# Human HEK293T cell extract proteins captured by serine-65-phosphorylated NEDD8 versus empty beads

NEDD8, like ubiquitin, carries a serine at position 65 that can be phosphorylated, for example by the mitochondrial kinase PINK1. Strep-tagged NEDD8 phosphorylated at S65 was produced in bacteria by genetic code expansion, immobilized on beads and incubated with HEK293T whole-cell extract. Captured proteins were compared by label-free mass spectrometry with those bound by empty beads.

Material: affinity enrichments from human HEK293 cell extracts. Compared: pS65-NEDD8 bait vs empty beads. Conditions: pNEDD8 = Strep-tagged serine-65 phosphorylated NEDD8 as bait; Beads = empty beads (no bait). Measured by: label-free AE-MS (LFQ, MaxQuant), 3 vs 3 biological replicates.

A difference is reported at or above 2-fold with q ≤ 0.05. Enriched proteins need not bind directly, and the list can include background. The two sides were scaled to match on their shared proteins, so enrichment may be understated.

Of 361 proteins compared, 26 were enriched.

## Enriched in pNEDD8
NEDD8-activating enzyme E1 regulatory subunit (NAE1); 52000-fold, 3/3 agree
NEDD8-activating enzyme E1 catalytic subunit (UBA3); 20000-fold, 3/3 agree
NEDD8-conjugating enzyme Ubc12 (UBE2M); 5600-fold, 3/3 agree
Ubiquitin carboxyl-terminal hydrolase 5 (USP5); 690-fold, 3/3 agree
Ubiquitin carboxyl-terminal hydrolase isozyme L3 (UCHL3); 570-fold, 3/3 agree
Ubiquitin carboxyl-terminal hydrolase isozyme L1 (UCHL1); 560-fold, 3/3 agree
Cullin-2 (CUL2); 370-fold, 3/3 agree
Ubiquitin thioesterase OTUB1 (OTUB1); 180-fold, 3/3 agree
COP9 signalosome complex subunit 4 (COPS4); 49-fold, 3/3 agree
COP9 signalosome complex subunit 5 (COPS5); 41-fold, 3/3 agree
COP9 signalosome complex subunit 2 (COPS2); 35-fold, 3/3 agree
Cullin-3 (CUL3); 32-fold, 3/3 agree
COP9 signalosome complex subunit 1 (GPS1); 25-fold, 3/3 agree
Ubiquitin-like modifier-activating enzyme 1 (UBA1); 23-fold, 3/3 agree
COP9 signalosome complex subunit 6 (COPS6); 22-fold, 3/3 agree
Ubiquitin-conjugating enzyme E2 D3 (UBE2D3/UBE2D2); 19-fold, 3/3 agree
Heat shock 70 kDa protein 4 (HSPA4); 16-fold, 3/3 agree
Elongin-B (ELOB); 14-fold, 3/3 agree
Elongin-C (ELOC); 9.8-fold, 3/3 agree
Heat shock 70 kDa protein 1B (HSPA1B/HSPA1A); 6.2-fold, 3/3 agree
Ubiquitin-ribosomal protein eS31 fusion protein (RPS27A); 5.7-fold, 3/3 agree
Ubiquitin-conjugating enzyme E2 N (UBE2N/UBE2NL); 5-fold, 3/3 agree
Cullin-1 (CUL1); 4.9-fold, 3/3 agree
Eukaryotic translation initiation factor 3 subunit I (EIF3I); 4.5-fold, 3/3 agree
Ubiquitin carboxyl-terminal hydrolase isozyme L5 (UCHL5); 3.7-fold, 3/3 agree
Heat shock protein 105 kDa (HSPH1); 3.1-fold, 3/3 agree

The NEDD8 E1 (NAE1, UBA3) and E2 (UBE2M) still dominate, alongside cullins, COP9 signalosome subunits and ubiquitin-fold-binding deubiquitinases. Heat shock proteins HSPA4, HSPA1A/B and HSPH1 are also enriched. The phosphorylated bait preparation contains traces of unmodified NEDD8, and the phosphate can be removed by phosphatases in the extract.